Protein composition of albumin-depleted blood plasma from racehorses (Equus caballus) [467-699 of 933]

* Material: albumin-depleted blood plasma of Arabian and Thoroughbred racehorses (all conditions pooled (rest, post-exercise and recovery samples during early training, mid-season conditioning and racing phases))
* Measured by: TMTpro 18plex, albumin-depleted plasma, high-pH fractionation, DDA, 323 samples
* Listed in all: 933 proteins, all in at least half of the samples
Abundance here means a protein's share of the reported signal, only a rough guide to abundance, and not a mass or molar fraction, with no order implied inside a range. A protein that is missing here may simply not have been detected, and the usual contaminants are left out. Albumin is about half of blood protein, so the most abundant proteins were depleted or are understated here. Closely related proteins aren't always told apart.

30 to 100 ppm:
{"Gene name": "A0A3Q2GX72", "Protein": "Ig-like domain-containing protein"}
{"Gene name": "A0A3Q2I444", "Protein": "Lipocalin/cytosolic fatty-acid binding domain-containing protein"}
{"Gene name": "A0A3Q2I4H3", "Protein": "Ig-like domain-containing protein"}
{"Gene name": "A0A3Q2I6I4", "Protein": "EF-hand domain-containing protein"}
{"Gene name": "A0A3Q2IDV7", "Protein": "protein-tyrosine-phosphatase"}
{"Gene name": "A0A3Q2IG74", "Protein": "Podocalyxin"}
{"Gene name": "A0A5F5PWP4", "Protein": "Ig-like domain-containing protein"}
{"Gene name": "A0A5F5PYR6", "Protein": "Ig-like domain-containing protein"}
{"Gene name": "A0A9L0R7M6", "Protein": "Protein S100-A8"}
{"Gene name": "A0A9L0RK94", "Protein": "TGFBR3/Endoglin-like N-terminal domain-containing protein"}
{"Gene name": "A0A9L0SD08", "Protein": "Glutathione S-transferase"}
{"Gene name": "A0A9L0TCU4", "Protein": "EGF-like domain-containing protein"}
{"Gene name": "ACTN1", "Protein": "Actinin alpha 1"}
{"Gene name": "ACTR2", "Protein": "Actin-related protein 2"}
{"Gene name": "ADGRF5", "Protein": "Adhesion G protein-coupled receptor F5"}
{"Gene name": "ADGRG6", "Protein": "Adhesion G-protein coupled receptor G6"}
{"Gene name": "ADGRL4", "Protein": "Adhesion G protein-coupled receptor L4"}
{"Gene name": "AHNAK", "Protein": "AHNAK nucleoprotein"}
{"Gene name": "AKR1B1", "Protein": "Aldo-keto reductase family 1 member B1"}
{"Gene name": "ALPL", "Protein": "Alkaline phosphatase"}
{"Gene name": "ANGPTL6", "Protein": "Angiopoietin like 6"}
{"Gene name": "APMAP", "Protein": "Adipocyte plasma membrane-associated protein"}
{"Gene name": "APOBR", "Protein": "Apolipoprotein B receptor"}
{"Gene name": "ARG1", "Protein": "Arginase"}
{"Gene name": "ARHGDIB", "Protein": "Rho GDP dissociation inhibitor beta"}
{"Gene name": "ARPC2", "Protein": "Arp2/3 complex 34 kDa subunit"}
{"Gene name": "AVIL", "Protein": "Villin-1"}
{"Gene name": "BHMT", "Protein": "Betaine--homocysteine S-methyltransferase 1"}
{"Gene name": "BPGM", "Protein": "Phosphoglycerate mutase"}
{"Gene name": "CA4", "Protein": "Carbonic anhydrase 4"}
{"Gene name": "CAPN2", "Protein": "Calpain-2 catalytic subunit"}
{"Gene name": "CD248", "Protein": "Endosialin"}
{"Gene name": "CD58", "Protein": "Ig-like domain-containing protein"}
{"Gene name": "CD93", "Protein": "Complement component C1q receptor"}
{"Gene name": "CDA", "Protein": "Cytidine deaminase"}
{"Gene name": "CDH11", "Protein": "Cadherin 11"}
{"Gene name": "CDH2", "Protein": "Cadherin-2"}
{"Gene name": "CHAD", "Protein": "Chondroadherin"}
{"Gene name": "CHGA", "Protein": "Chromogranin-A"}
{"Gene name": "CILP", "Protein": "Cartilage intermediate layer protein"}
{"Gene name": "CKB", "Protein": "Creatine kinase B-type"}
{"Gene name": "CLEC11A", "Protein": "C-type lectin domain family 11 member A"}
{"Gene name": "COL14A1", "Protein": "Collagen alpha-1(XIV) chain"}
{"Gene name": "COL6A2", "Protein": "Collagen type VI alpha 2 chain"}
{"Gene name": "COLEC10", "Protein": "Collectin subfamily member 10"}
{"Gene name": "CPB1", "Protein": "Carboxypeptidase B"}
{"Gene name": "CRTAC1", "Protein": "Cartilage acidic protein 1"}
{"Gene name": "CST6", "Protein": "Cystatin E/M"}
{"Gene name": "CTSA", "Protein": "Carboxypeptidase"}
{"Gene name": "CTSS", "Protein": "Cathepsin S"}
{"Gene name": "CYCT", "Protein": "Cytochrome c, testis"}
{"Gene name": "DAG1", "Protein": "Dystroglycan 1"}
{"Gene name": "DBI", "Protein": "Acyl-CoA-binding protein"}
{"Gene name": "DDI2", "Protein": "Regulatory solute carrier protein family 1 member 1"}
{"Gene name": "DKK3", "Protein": "Dickkopf-related protein 3"}
{"Gene name": "DNAH1", "Protein": "Dynein axonemal heavy chain 1"}
{"Gene name": "DSP", "Protein": "Desmoplakin"}
{"Gene name": "EFEMP2", "Protein": "EGF-containing fibulin-like extracellular matrix protein 2"}
{"Gene name": "ENPEP", "Protein": "Aminopeptidase"}
{"Gene name": "EPCAM", "Protein": "Epithelial cell adhesion molecule"}
{"Gene name": "EVPL", "Protein": "Envoplakin"}
{"Gene name": "F6VIG9", "Protein": "Adenosylhomocysteinase"}
{"Gene name": "F6XBQ7", "Protein": "Sushi domain-containing protein"}
{"Gene name": "F6ZK72", "Protein": "Ig-like domain-containing protein"}
{"Gene name": "FABP1", "Protein": "Fatty acid-binding protein, liver"}
{"Gene name": "FAH", "Protein": "Fumarylacetoacetase"}
{"Gene name": "FAM185A", "Protein": "Family with sequence similarity 185 member A"}
{"Gene name": "FAM234A", "Protein": "Protein FAM234A"}
{"Gene name": "FCAMR", "Protein": "Fc alpha and mu receptor"}
{"Gene name": "FCGBP", "Protein": "VWFD domain-containing protein"}
{"Gene name": "FCN3", "Protein": "Ficolin 3"}
{"Gene name": "FGFR1", "Protein": "Fibroblast growth factor receptor"}
{"Gene name": "FOLH1", "Protein": "glutamate carboxypeptidase II"}
{"Gene name": "GALNT2", "Protein": "Polypeptide N-acetylgalactosaminyltransferase"}
{"Gene name": "GANAB", "Protein": "Neutral alpha-glucosidase AB"}
{"Gene name": "GCLC", "Protein": "Glutamate--cysteine ligase"}
{"Gene name": "GDF2", "Protein": "Growth/differentiation factor 2"}
{"Gene name": "GDI2", "Protein": "Rab GDP dissociation inhibitor"}
{"Gene name": "GGH", "Protein": "folate gamma-glutamyl hydrolase"}
{"Gene name": "GGT5", "Protein": "Glutathione hydrolase 5 proenzyme"}
{"Gene name": "GPC1", "Protein": "Glypican-1"}
{"Gene name": "GPI", "Protein": "Glucose-6-phosphate isomerase"}
{"Gene name": "GUSB", "Protein": "Beta-glucuronidase"}
{"Gene name": "HMCN2", "Protein": "Hemicentin 2"}
{"Gene name": "HSPA13", "Protein": "Heat shock 70 kDa protein 13"}
{"Gene name": "HTRA1", "Protein": "Serine protease HTRA1"}
{"Gene name": "IGFBP2", "Protein": "Insulin-like growth factor-binding protein 2"}
{"Gene name": "IGFBP6", "Protein": "Insulin-like growth factor-binding protein 6"}
{"Gene name": "IGKV5-2", "Protein": "Immunoglobulin kappa variable 5-2"}
{"Gene name": "IL13RA1", "Protein": "Interleukin-13 receptor subunit alpha-1"}
{"Gene name": "IQGAP1", "Protein": "Ras GTPase-activating-like protein IQGAP1"}
{"Gene name": "ITGA1", "Protein": "Integrin alpha-1"}
{"Gene name": "ITGA11", "Protein": "Integrin alpha-11"}
{"Gene name": "KIT", "Protein": "Mast/stem cell growth factor receptor"}
{"Gene name": "KRT8", "Protein": "Keratin, type II cytoskeletal 8"}
{"Gene name": "LGMN", "Protein": "Legumain"}
{"Gene name": "LIPC", "Protein": "Hepatic triacylglycerol lipase"}
{"Gene name": "LMAN1", "Protein": "Lectin, mannose binding 1"}
{"Gene name": "LMAN2", "Protein": "Lectin, mannose binding 2"}
{"Gene name": "LOC100050992", "Protein": "Carboxylic ester hydrolase"}
{"Gene name": "LOC100060815", "Protein": "Sushi domain-containing protein"}
{"Gene name": "LOC100068406", "Protein": "Gasdermin C"}
{"Gene name": "LOC102150143", "Protein": "Serum amyloid A protein"}
{"Gene name": "LOC102150222", "Protein": "UBC core domain-containing protein"}
{"Gene name": "LPL", "Protein": "Lipoprotein lipase"}
{"Gene name": "LRRN4", "Protein": "Leucine rich repeat neuronal 4"}
{"Gene name": "LTBP1", "Protein": "Latent-transforming growth factor beta-binding protein 1"}
{"Gene name": "MAN1C1", "Protein": "alpha-1,2-Mannosidase"}
{"Gene name": "MFRP", "Protein": "Membrane frizzled-related protein"}
{"Gene name": "MMP9", "Protein": "Matrix metalloproteinase-9"}
{"Gene name": "MMRN1", "Protein": "Multimerin-1"}
{"Gene name": "MYOM3", "Protein": "Myomesin-3"}
{"Gene name": "NCAM2", "Protein": "Neural cell adhesion molecule 2"}
{"Gene name": "NECTIN1", "Protein": "Nectin-1"}
{"Gene name": "NEO1", "Protein": "Neogenin"}
{"Gene name": "NME2", "Protein": "Nucleoside diphosphate kinase"}
{"Gene name": "NPC2", "Protein": "NPC intracellular cholesterol transporter 2"}
{"Gene name": "NRP1", "Protein": "Neuropilin"}
{"Gene name": "OLFML1", "Protein": "Olfactomedin like 1"}
{"Gene name": "PABPC1", "Protein": "Polyadenylate-binding protein"}
{"Gene name": "PCDH12", "Protein": "Protocadherin-12"}
{"Gene name": "PCTP", "Protein": "Phosphatidylcholine transfer protein"}
{"Gene name": "PDCD6IP", "Protein": "Programmed cell death 6-interacting protein"}
{"Gene name": "PDIA4", "Protein": "Protein disulfide-isomerase A4"}
{"Gene name": "PEBP4", "Protein": "Phosphatidylethanolamine binding protein 4"}
{"Gene name": "PIP", "Protein": "Prolactin-inducible protein homolog"}
{"Gene name": "PLOD3", "Protein": "procollagen-lysine 5-dioxygenase"}
{"Gene name": "PLXNB2", "Protein": "Plexin-B2"}
{"Gene name": "PM20D1", "Protein": "Peptidase M20 domain containing 1"}
{"Gene name": "POMGNT1", "Protein": "Protein O-linked-mannose beta-1,2-N-acetylglucosaminyltransferase 1"}
{"Gene name": "PRCP", "Protein": "Lysosomal Pro-X carboxypeptidase"}
{"Gene name": "PSMA2", "Protein": "Proteasome 20S subunit alpha 2"}
{"Gene name": "PSMB4", "Protein": "Proteasome subunit beta"}
{"Gene name": "PSMB6", "Protein": "Proteasome subunit beta"}
{"Gene name": "PSMB8", "Protein": "Proteasome subunit beta"}
{"Gene name": "PSMB9", "Protein": "Proteasome subunit beta"}
{"Gene name": "PSME1", "Protein": "Proteasome activator complex subunit 1"}
{"Gene name": "PTGDS", "Protein": "Prostaglandin-H2 D-isomerase"}
{"Gene name": "PTPRS", "Protein": "Receptor-type tyrosine-protein phosphatase S"}
{"Gene name": "PYGL", "Protein": "Alpha-1,4 glucan phosphorylase"}
{"Gene name": "PYGM", "Protein": "Alpha-1,4 glucan phosphorylase"}
{"Gene name": "QPCT", "Protein": "Glutaminyl-peptide cyclotransferase"}
{"Gene name": "RCN3", "Protein": "Reticulocalbin-3"}
{"Gene name": "RELN", "Protein": "Reelin"}
{"Gene name": "RNASE4", "Protein": "Ribonuclease 4"}
{"Gene name": "ROBO1", "Protein": "Roundabout guidance receptor 1"}
{"Gene name": "S100A12", "Protein": "Protein S100"}
{"Gene name": "S100A6", "Protein": "Protein S100-A6"}
{"Gene name": "S100A9", "Protein": "Protein S100-A9"}
{"Gene name": "S100G", "Protein": "Protein S100-G"}
{"Gene name": "SAA1", "Protein": "Serum amyloid A protein"}
{"Gene name": "SFN", "Protein": "Palmitoyltransferase"}
{"Gene name": "SFTPB", "Protein": "Pulmonary surfactant-associated protein B"}
{"Gene name": "SH3BGRL", "Protein": "SH3 domain-binding glutamic acid-rich-like protein 1"}
{"Gene name": "SOD3", "Protein": "Superoxide dismutase"}
{"Gene name": "SPARCL1", "Protein": "SPARC-like protein 1"}
{"Gene name": "SPON1", "Protein": "Spondin-1"}
{"Gene name": "SPP1", "Protein": "Secreted phosphoprotein 1"}
{"Gene name": "SRI", "Protein": "Sorcin"}
{"Gene name": "ST13", "Protein": "ST13 Hsp70 interacting protein"}
{"Gene name": "ST6GAL1", "Protein": "Beta-galactoside alpha-2,6-sialyltransferase 1"}
{"Gene name": "ST6GALNAC1", "Protein": "alpha-N-acetylgalactosaminide alpha-2,6-sialyltransferase"}
{"Gene name": "SUSD2", "Protein": "Sushi domain containing 2"}
{"Gene name": "TEK", "Protein": "Angiopoietin-1 receptor"}
{"Gene name": "TG", "Protein": "Thyroglobulin"}
{"Gene name": "TGFBR2", "Protein": "TGF-beta receptor type-2"}
{"Gene name": "TGFBR3", "Protein": "Transforming growth factor beta receptor type 3"}
{"Gene name": "TGOLN2", "Protein": "Trans-golgi network protein 2"}
{"Gene name": "THY1", "Protein": "Thy-1 membrane glycoprotein"}
{"Gene name": "TIMP2", "Protein": "Metalloproteinase inhibitor 2"}
{"Gene name": "TKT", "Protein": "Transketolase"}
{"Gene name": "TMEM132A", "Protein": "Transmembrane protein 132A"}
{"Gene name": "TPM1", "Protein": "Tropomyosin 1"}
{"Gene name": "TPP1", "Protein": "Tripeptidyl-peptidase 1"}
{"Gene name": "TTN", "Protein": "Titin"}
{"Gene name": "UROD", "Protein": "Uroporphyrinogen decarboxylase"}
{"Gene name": "VCAN", "Protein": "Versican core protein"}
{"Gene name": "VCP", "Protein": "Transitional endoplasmic reticulum ATPase"}
{"Gene name": "YWHAB", "Protein": "Tyrosine 3-monooxygenase/tryptophan 5-monooxygenase activation protein beta"}
{"Gene name": "YWHAG", "Protein": "Tyrosine 3-monooxygenase/tryptophan 5-monooxygenase activation protein gamma"}

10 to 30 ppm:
{"Gene": "A0A3Q2I8J7", "Description": "Jacalin-type lectin domain-containing protein"}
{"Gene": "A0A3Q2L058", "Description": "Ig-like domain-containing protein"}
{"Gene": "A0A9L0TAT0", "Description": "Uncharacterized protein"}
{"Gene": "ADAMTS1", "Description": "A disintegrin and metalloproteinase with thrombospondin motifs 1"}
{"Gene": "AMH", "Description": "Muellerian-inhibiting factor"}
{"Gene": "ANXA7", "Description": "Annexin"}
{"Gene": "AXL", "Description": "Tyrosine-protein kinase receptor UFO"}
{"Gene": "CES3", "Description": "Carboxylic ester hydrolase"}
{"Gene": "CHRD", "Description": "Chordin"}
{"Gene": "COL15A1", "Description": "Collagen alpha-1(XV) chain"}
{"Gene": "CORO1A", "Description": "Coronin"}
{"Gene": "CPQ", "Description": "Carboxypeptidase Q"}
{"Gene": "CPS1", "Description": "Carbamoyl-phosphate synthase [ammonia], mitochondrial"}
{"Gene": "DCN", "Description": "Decorin"}
{"Gene": "DPT", "Description": "Dermatopontin"}
{"Gene": "DSC3", "Description": "Desmocollin 3"}
{"Gene": "ERAP2", "Description": "Aminopeptidase"}
{"Gene": "ERP44", "Description": "Endoplasmic reticulum resident protein 44"}
{"Gene": "F6WSQ8", "Description": "Ig-like domain-containing protein"}
{"Gene": "FERMT3", "Description": "FERM domain containing kindlin 3"}
{"Gene": "G6PD", "Description": "Glucose-6-phosphate 1-dehydrogenase"}
{"Gene": "GALNT10", "Description": "Polypeptide N-acetylgalactosaminyltransferase"}
{"Gene": "GBE1", "Description": "1,4-alpha-glucan-branching enzyme"}
{"Gene": "GBP1", "Description": "GB1/RHD3-type G domain-containing protein"}
{"Gene": "GNB1", "Description": "G protein subunit beta 1"}
{"Gene": "GNPTG", "Description": "N-acetylglucosamine-1-phosphate transferase subunit gamma"}
{"Gene": "HMOX1", "Description": "Heme oxygenase 1"}
{"Gene": "ISOC1", "Description": "Isochorismatase domain-containing protein 1"}
{"Gene": "KRTDAP", "Description": "Keratinocyte differentiation associated protein"}
{"Gene": "LAMB2", "Description": "Laminin subunit beta 2"}
{"Gene": "LMNA", "Description": "Prelamin-A/C"}
{"Gene": "LOC100050034", "Description": "Lipocalin/cytosolic fatty-acid binding domain-containing protein"}
{"Gene": "LOC100051065", "Description": "Carboxylic ester hydrolase"}
{"Gene": "LOC100055507", "Description": "Transport and Golgi organization protein 1 homolog"}
{"Gene": "LOC106781327", "Description": "Lipocalin/cytosolic fatty-acid binding domain-containing protein"}
{"Gene": "LOC111775633", "Description": "Pro-cathepsin H"}
{"Gene": "MAN2A1", "Description": "Alpha-mannosidase"}
{"Gene": "MAN2A2", "Description": "Alpha-mannosidase"}
{"Gene": "MARCKS", "Description": "Myristoylated alanine-rich C-kinase substrate"}
{"Gene": "PCDH17", "Description": "Protocadherin 17"}
{"Gene": "PCK1", "Description": "Phosphoenolpyruvate carboxykinase, cytosolic"}
{"Gene": "PCMT1", "Description": "Protein-L-isoaspartate O-methyltransferase"}
{"Gene": "PGP", "Description": "Glycerol-3-phosphate phosphatase"}
{"Gene": "PLA1A", "Description": "Phospholipase A1 member A"}
{"Gene": "PTGFRN", "Description": "Prostaglandin F2 receptor negative regulator"}
{"Gene": "RPIA", "Description": "Ribose-5-phosphate isomerase"}
{"Gene": "SCG3", "Description": "Secretogranin-3"}
{"Gene": "SMPD1", "Description": "Sphingomyelin phosphodiesterase"}
{"Gene": "SMPDL3A", "Description": "Cyclic GMP-AMP phosphodiesterase SMPDL3A"}
{"Gene": "SPARC", "Description": "SPARC"}
{"Gene": "ST3GAL1", "Description": "CMP-N-acetylneuraminate-beta-galactosamide-alpha-2,3-sialyltransferase 1"}
{"Gene": "STAB2", "Description": "Stabilin-2"}
{"Gene": "TFG", "Description": "Trafficking from ER to golgi regulator"}